**NimC2 (Nimrod C2, isoform B) in Drosophila melanogaster**

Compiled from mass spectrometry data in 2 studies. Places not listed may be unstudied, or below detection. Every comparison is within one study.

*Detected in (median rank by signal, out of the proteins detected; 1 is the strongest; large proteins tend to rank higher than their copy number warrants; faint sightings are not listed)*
  prepupa  rank 1500 of 6900 (1 study)

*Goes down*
  Drosophila melanogaster prepupae; Lsp2 knockdown vs control: 1.9-fold (n=6)

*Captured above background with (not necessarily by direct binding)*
  NeutrAvidin pull-downs of biotinylated proteins from fat body of non-ablated Drosophila melanogaster larvae, sampled at the 0 h time point; Golgi Mgat2-TurboID vs lacZ without TurboID: quantified only in Golgi Mgat2-TurboID (n=3)
  NeutrAvidin pull-downs of biotinylated proteins from fat body of non-ablated Drosophila melanogaster larvae, sampled at the 6 h time point; Golgi Mgat2-TurboID vs lacZ without TurboID: 26-fold (n=3)